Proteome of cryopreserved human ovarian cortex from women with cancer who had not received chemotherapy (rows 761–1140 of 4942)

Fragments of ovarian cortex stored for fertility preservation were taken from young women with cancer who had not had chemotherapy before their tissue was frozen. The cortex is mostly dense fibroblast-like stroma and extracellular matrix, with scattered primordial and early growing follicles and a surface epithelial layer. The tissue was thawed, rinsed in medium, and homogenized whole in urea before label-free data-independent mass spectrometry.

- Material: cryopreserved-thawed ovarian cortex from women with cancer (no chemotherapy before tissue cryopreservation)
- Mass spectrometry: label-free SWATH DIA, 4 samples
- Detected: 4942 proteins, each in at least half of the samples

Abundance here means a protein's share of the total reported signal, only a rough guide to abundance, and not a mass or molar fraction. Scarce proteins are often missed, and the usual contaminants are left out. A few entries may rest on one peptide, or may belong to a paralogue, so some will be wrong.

- RAD23B | 0.02%
- SYNCRIP | 0.02%
- RPRD1B | 0.02%
- HSP90AA4P | 0.02%
- EIF6 | 0.019%
- NDRG1 | 0.019%
- ACTR2 | 0.019%
- KANK1 | 0.019%
- TFG | 0.019%
- HTT | 0.019%
- VDAC3 | 0.019%
- NOP58 | 0.019%
- EPB41L1 | 0.019%
- NUCB1 | 0.019%
- ZNF646 | 0.019%
- RTN4 | 0.019%
- CACYBP | 0.019%
- H1-3 | 0.019%
- IMMT | 0.019%
- MAGOHB | 0.019%
- CHID1 | 0.019%
- THBS1 | 0.019%
- SLC25A24 | 0.019%
- DST | 0.019%
- BLVRB | 0.019%
- TMED4 | 0.019%
- AP2B1 | 0.019%
- PPP1CB | 0.019%
- VTN | 0.019%
- CRYZ | 0.019%
- STOM | 0.019%
- MYDGF | 0.019%
- CAPZA2 | 0.019%
- RPA1 | 0.019%
- PSMA3 | 0.019%
- SERPINF1 | 0.018%
- SCP2 | 0.018%
- TPD52L2 | 0.018%
- NEDD8 | 0.018%
- TARDBP | 0.018%
- DEK | 0.018%
- VPS29 | 0.018%
- SUCLA2 | 0.018%
- HMOX1 | 0.018%
- STT3B | 0.018%
- PHF6 | 0.018%
- CTTN | 0.018%
- TPX2 | 0.018%
- MYLK | 0.018%
- LRP1 | 0.018%
- TMX4 | 0.018%
- F6TLX2 | 0.018%
- SRSF9 | 0.018%
- HSD17B12 | 0.018%
- RAB27A | 0.018%
- ILK | 0.018%
- YBX1 | 0.018%
- GBP2 | 0.018%
- COPG1 | 0.018%
- ACTR3 | 0.018%
- DIABLO | 0.018%
- LMAN1 | 0.018%
- PFN2 | 0.018%
- AP2A1 | 0.018%
- CAPN1 | 0.018%
- ISYNA1 | 0.018%
- PDLIM7 | 0.018%
- HDHD5 | 0.018%
- UBB | 0.018%
- SNRNP200 | 0.018%
- VPS35 | 0.018%
- ACADM | 0.018%
- MSI2 | 0.018%
- HLA-B | 0.018%
- PABPC1 | 0.018%
- PSMA6 | 0.018%
- CTNNB1 | 0.018%
- FABP3 | 0.018%
- SF3B3 | 0.018%
- TSPO | 0.018%
- LSM7 | 0.017%
- DDX39A | 0.017%
- ARF4 | 0.017%
- SF3A3 | 0.017%
- RPA2 | 0.017%
- DECR1 | 0.017%
- EIF4B | 0.017%
- EIF3B | 0.017%
- PGLS | 0.017%
- A0A1B0GU92 (Peptidase A1 domain-containing protein) | 0.017%
- RUSF1 | 0.017%
- RRAS2 | 0.017%
- YWHAH | 0.017%
- ARID3B | 0.017%, detected in 2 of 4
- ADH7 | 0.017%
- LPP | 0.017%
- FBN2 | 0.017%
- HDGFL2 | 0.017%
- COX7A2 | 0.017%
- MTARC2 | 0.017%
- CMAS | 0.017%
- COX5A | 0.017%
- MTPN | 0.017%
- RPTOR | 0.017%
- RPS24 | 0.017%
- SAFB | 0.017%
- NAPG | 0.017%
- THY1 | 0.017%
- CTPS2 | 0.017%
- PRNP | 0.017%
- MT-ATP6 | 0.017%
- NAPA | 0.017%
- DNPEP | 0.017%
- UGP2 | 0.017%
- GTF2I | 0.017%
- SNX2 | 0.017%
- NDUFV2 | 0.017%
- ATP5MJ | 0.017%
- RAB25 | 0.017%
- SNRPA | 0.017%
- RAB2A | 0.017%
- RAB8A | 0.017%
- ACTR1A | 0.016%
- RPL37A | 0.016%
- PABPN1 | 0.016%
- ANP32B | 0.016%
- CLTB | 0.016%
- MARCKSL1 | 0.016%
- RAB6A | 0.016%
- PSMC4 | 0.016%
- MYO1D | 0.016%
- CCT6B | 0.016%
- COX6B1 | 0.016%
- USP5 | 0.016%
- SF3B2 | 0.016%
- GCSH | 0.016%
- NARS1 | 0.016%
- BZW1 | 0.016%
- MDN1 | 0.016%
- LSM8 | 0.016%
- ERP44 | 0.016%
- USP28 | 0.016%
- PARP1 | 0.016%
- DPY30 | 0.016%
- CD9 | 0.016%
- CNP | 0.016%
- POGLUT3 | 0.016%
- CLTA | 0.016%
- MPRIP | 0.016%
- DDT | 0.016%
- MAP4 | 0.016%
- SUCLG1 | 0.016%
- HNRNPH2 | 0.016%
- RUVBL2 | 0.016%
- IMPDH2 | 0.016%
- ITGAV | 0.016%
- RCC2 | 0.016%
- BASP1 | 0.016%
- BSG | 0.016%
- CTNNA1 | 0.016%
- BTF3L4 | 0.016%
- SLC25A4 | 0.016%
- SSRP1 | 0.016%
- PSMB4 | 0.015%
- COX6C | 0.015%
- ETFA | 0.015%
- ESYT1 | 0.015%
- SCARB2 | 0.015%
- TMEM258 | 0.015%
- NAP1L1 | 0.015%
- NCAM1 | 0.015%
- GNAQ | 0.015%
- SRRT | 0.015%
- ASPH | 0.015%
- PSMB7 | 0.015%
- ABHD14B | 0.015%, detected in 3 of 4
- CPQ | 0.015%
- MICALL1 | 0.015%
- SRSF10 | 0.015%
- CRKL | 0.015%
- ARL8A | 0.015%
- AP2M1 | 0.015%
- RBM4 | 0.015%
- MTHFD1 | 0.015%
- RELA | 0.015%
- ERAP1 | 0.015%
- TPR | 0.015%
- PAFAH1B1 | 0.015%
- TSN | 0.015%
- CDC37 | 0.015%
- PURB | 0.015%
- PURA | 0.015%
- NR2F2 | 0.015%
- ARL6IP6 | 0.015%
- CTNND1 | 0.015%
- J3KR44 | 0.015%
- GET3 | 0.015%
- TFAM | 0.015%
- AK3 | 0.015%
- TLN2 | 0.015%
- EFTUD2 | 0.015%
- CBX3 | 0.015%
- PSME2 | 0.015%
- CYCS | 0.015%
- DYNC1I2 | 0.015%
- RPL36A | 0.015%
- MYH11 | 0.015%
- ELP4 | 0.015%
- PSMA2 | 0.015%
- IFI16 | 0.015%
- SERPING1 | 0.015%
- SMU1 | 0.015%
- VAMP3 | 0.015%
- MSH6 | 0.015%
- AGO1 | 0.015%
- MT-CO2 | 0.015%
- RBM14 | 0.014%
- KLHL42 | 0.014%, detected in 3 of 4
- PPA1 | 0.014%
- EIF2S1 | 0.014%
- ARPC5 | 0.014%
- ENO3 | 0.014%, detected in 3 of 4
- LRRC14 | 0.014%
- SMC1A | 0.014%
- PPP2R5D | 0.014%
- MPST | 0.014%
- PSMA5 | 0.014%
- ATIC | 0.014%
- CPNE1 | 0.014%
- VPS26A | 0.014%
- MLEC | 0.014%
- NOLC1 | 0.014%
- MYO1B | 0.014%
- PFDN2 | 0.014%
- FDXR | 0.014%
- XPO1 | 0.014%
- LRRC59 | 0.014%
- ERLIN1 | 0.014%
- FKBP4 | 0.014%
- USP14 | 0.014%
- UQCRH | 0.014%
- MBNL1 | 0.014%
- HDAC1 | 0.014%
- EIF3I | 0.014%
- LIMS1 | 0.014%
- CNN3 | 0.014%
- BDH2 | 0.014%
- FKBP3 | 0.014%
- PSMC2 | 0.014%
- SON | 0.014%
- PFKM | 0.014%
- BUB3 | 0.014%
- PDHA1 | 0.014%
- CHCHD2 | 0.014%
- TOP1 | 0.014%
- SERPINA3 | 0.014%
- SARS1 | 0.014%
- MGST3 | 0.014%
- CCAR2 | 0.014%
- HACD3 | 0.014%
- PSMC1 | 0.014%
- FLOT1 | 0.014%
- APRT | 0.014%
- NUDT3 | 0.014%
- CRAT | 0.014%
- MDK | 0.014%
- H7BY55 | 0.014%
- SRM | 0.014%
- COPA | 0.014%
- NPEPPS | 0.014%
- PCOLCE | 0.014%
- GNB4 | 0.014%
- RPA3 | 0.013%
- LAMTOR3 | 0.013%
- DUT | 0.013%
- ARPC1A | 0.013%
- LAMA4 | 0.013%
- PRPF8 | 0.013%
- CYC1 | 0.013%
- DLAT | 0.013%
- SUN2 | 0.013%
- DMXL1 | 0.013%, detected in 2 of 4
- PRKAR1A | 0.013%
- CUL5 | 0.013%
- TUBB8 | 0.013%
- MAGT1 | 0.013%
- GRB2 | 0.013%
- HINT2 | 0.013%
- KARS1 | 0.013%
- ZYX | 0.013%
- CHMP4B | 0.013%
- SH3BGRL3 | 0.013%
- PALM | 0.013%
- ARL8B | 0.013%
- TMED5 | 0.013%
- CORO1B | 0.013%
- NUDT21 | 0.013%
- MRC2 | 0.013%
- PHF5A | 0.013%
- EFEMP1 | 0.013%
- CP | 0.013%
- WFS1 | 0.013%
- TRAF3IP2 | 0.013%
- COLGALT1 | 0.013%
- NAP1L4 | 0.013%
- CREB1 | 0.013%
- HSPA6 | 0.013%
- PTGIS | 0.013%
- NDUFS8 | 0.013%
- CPSF6 | 0.013%
- RAE1 | 0.013%
- HIBADH | 0.013%
- HSPA1L | 0.013%, detected in 2 of 4
- GNPDA1 | 0.013%
- RSU1 | 0.013%
- MYH1 | 0.013%, detected in 3 of 4
- TAF1 | 0.013%
- YAP1 | 0.013%
- SVIL | 0.013%
- ZDHHC5 | 0.013%
- CACNA2D1 | 0.013%
- SLC25A36 | 0.013%
- EIF3D | 0.013%
- NACA4P | 0.013%
- DLD | 0.013%
- SMC3 | 0.013%
- DDX6 | 0.013%
- ABCB6 | 0.013%
- DDX3X | 0.013%
- COASY | 0.013%
- SERBP1 | 0.013%
- ETFB | 0.013%
- RAB18 | 0.013%
- ALAD | 0.013%
- HEXA | 0.013%
- PPIL2 | 0.012%
- SF3B1 | 0.012%
- COPB2 | 0.012%
- SNX3 | 0.012%
- GC | 0.012%
- PTGR1 | 0.012%
- H1-1 | 0.012%
- USP6NL | 0.012%
- EXOC6B | 0.012%
- NDUFS6 | 0.012%
- CNPY3 | 0.012%
- C11orf54 | 0.012%
- GSTT2B | 0.012%
- NDUFS1 | 0.012%
- CDC5L | 0.012%
- RECQL | 0.012%
- RUFY1 | 0.012%
- PRMT1 | 0.012%
- PSMD11 | 0.012%
- PSMD8 | 0.012%
- TMA7 | 0.012%
- PLXNB2 | 0.012%
- PUF60 | 0.012%
- RBM3 | 0.012%
- QDPR | 0.012%
- PPP1R8 | 0.012%
- SIPA1 | 0.012%
- PSMC3 | 0.012%
- RBM39 | 0.012%
- HEBP1 | 0.012%
- FCGRT | 0.012%
- TXNDC17 | 0.012%
- WASL | 0.012%
- C4A | 0.012%
- LMCD1 | 0.012%
- CSE1L | 0.012%
- NDUFAB1 | 0.012%
- SEC61A1 | 0.012%
- DHRS7 | 0.012%
- CISD1 | 0.012%
- FKBP9 | 0.012%
- PFKP | 0.012%
- RHOG | 0.012%
- PSMD2 | 0.012%
- CZIB | 0.012%